**SERPINE2 (Glia-derived nexin), Macaca mulatta**

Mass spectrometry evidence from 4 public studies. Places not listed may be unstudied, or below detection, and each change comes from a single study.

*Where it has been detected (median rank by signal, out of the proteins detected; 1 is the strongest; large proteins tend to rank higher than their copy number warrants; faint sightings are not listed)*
cerebrospinal fluid  rank 420 of 750 (1 study)
ovary  rank 1400 of 4400 (1 study)
seminal plasma  rank 1100 of 1600 (1 study)
pituitary gland  rank 2600 of 7200 (1 study)
supramarginal gyrus  rank 3200 of 6200 (1 study)
superior temporal gyrus  rank 3700 of 6000 (1 study)

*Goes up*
albumin-depleted amniotic fluid from pregnant rhesus macaques | gestation day 110 vs day 85 | 1.7× (n=7)
albumin-depleted amniotic fluid from pregnant rhesus macaques | gestation day 135 vs day 85 | 3× (n=7)